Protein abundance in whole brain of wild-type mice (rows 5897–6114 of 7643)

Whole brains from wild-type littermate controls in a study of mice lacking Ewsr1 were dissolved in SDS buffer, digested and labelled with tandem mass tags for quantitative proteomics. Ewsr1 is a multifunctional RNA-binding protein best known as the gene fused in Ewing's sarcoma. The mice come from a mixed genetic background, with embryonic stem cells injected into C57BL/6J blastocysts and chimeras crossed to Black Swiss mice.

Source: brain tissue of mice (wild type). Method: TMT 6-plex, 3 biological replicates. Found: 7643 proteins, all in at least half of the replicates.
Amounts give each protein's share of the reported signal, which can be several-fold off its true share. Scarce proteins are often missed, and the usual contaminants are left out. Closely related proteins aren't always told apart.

gene,share (ppm)
Timm8b,12
Txnl4a,12
Rai1,12
Tfb1m,12
Dhrs13,12
Rnf34,12
Fam110b,12
Tulp4,12
Rrp9,12
Taf1,12
Zbtb18,12
Azi2,12
Smpdl3a,12
Ccdc186,12
Clock,12
Tnfaip8l2,12
Cebpzos,12
Sde2,12
Tmem120a,12
Galt,12
Adcy6,12
Papss2,12
Ipo13,12
Rsrc2,12
Tex10,12
Tubgcp6,12
Ndufa4l2,12
Ift80,12
Spats2l,12
Rpf2,12
Pdcl3,12
Slc6a8,12
Tmem119,12
Sowahc,12
Thoc6,12
Rasip1,12
Cdk9,12
Hpf1,12
Arl10,12
Wnk3,12
Asic4,12
Rbm5,12
Tnfaip8,12
Klhl26,12
Steep1,12
Tbc1d20,12
Med22,12
Tom1l1,12
Parp12,12
Fgd6,12
Aldh16a1,12
Sdhaf1,12
Med17,12
Lrrn1,12
Ano3,12
Rhobtb2,12
Ric3,12
Il16,12
Rcan3,12
Bace1,12
Fbxl4,12
Fibcd1,12
Stradb,12
Chka,12
Tmem9,12
Rhoq,12
Brd8,12
Ptp4a2,12
Mettl3,12
Rnf185,12
Bcl7b,12
Chrna4,12
Dmac1,12
Ttc4,12
Dcp1a,12
Phc2,12
Sec24d,12
Ighmbp2,12
Wdr43,12
Supt4h1a,12
Nes,12
P4ha1,12
Serinc5,12
Zfand1,12
Gpr107,12
Ccp110,12
Ahsa2,12
Plscr3,12
Med27,12
Itgb1bp1,12
Tmem160,12
Pcbd1,12
Dkk3,12
Scrn2,12
Orai2,12
Lrrc20,12
Brcc3,12
Q80X32,12
Sap30l,12
Efna3,12
Inmt,12
Moxd1,12
Nup50,12
Smarca1,12
Rnf213,12
Insyn1,12
Rela,12
Extl3,12
Btbd3,12
Cog4,12
Pum3,12
Alk,11
Eml5,11
Smarcc1,11
Mrpl10,11
Mtmr14,11
Ccnt1,11
Gm10774,11
Man2a2,11
Zc3hc1,11
Stox2,11
Nrgn,11
Cabp1,11
Ccpg1,11
Zfp871,11
Gpat3,11
Pex3,11
Taf12,11
Gabra2,11
Glra3,11
Nyap1,11
Kat8,11
Ugdh,11
Inpp5e,11
Man2b2,11
Spcs1,11
Xiap,11
Zcchc8,11
Prpf38a,11
Eid2,11
C9,11
Slc4a5,11
Ccdc85b,11
Ripor2,11
Snrnp27,11
Ids,11
Mapk4,11
Gpatch8,11
Tapbpl,11
Npr1,11
Nsd2,11
Slc22a4,11
Cyp7b1,11
Slc25a21,11
Hn1l,11
Txndc15,11
Stx2,11
Suco,11
Nudcd2,11
Hycc1,11
Pcyt1a,11
Pde9a,11
Csmd3,11
Znf330,11
Ncor1,11
Timm21,11
Txnl4b,11
Parp3,11
Mrpl14,11
Irf2bp2,11
Wdcp,11
Tlnrd1,11
Pcdhga9,11
Slc1a1,11
Phka2,11
Ndn,11
Dhtkd1,11
Hacl1,11
Cdc34,11
Atxn1l,11
Ptpn6,11
Rapgef5,11
Tgs1,11
Lyplal1,11
Zfx,11
Gorasp1,11
Leng8,11
Sharpin,11
Tamalin,11
Dda1,11
Dhrs3,11
Ctdp1,11
Syt9,11
Lyrm9,11
P2ry12,11
Cep131,11
Rundc3b,11
Qsox1,11
Ppil3,11
Slc9a8,11
Gjc2,11
Ednrb,11
F630007L15Rik,11
Mrps24,11
Adat2,11
Ret,11
Pigu,11
Cdk5r2,11
Chd9,11
Cox4i2,11
Trmt61a,11
Itgam,11
Eif2s3y,11
Kctd12b,11
Sergef,11
Nrf1,11
Phlpp2,11
Anks1,11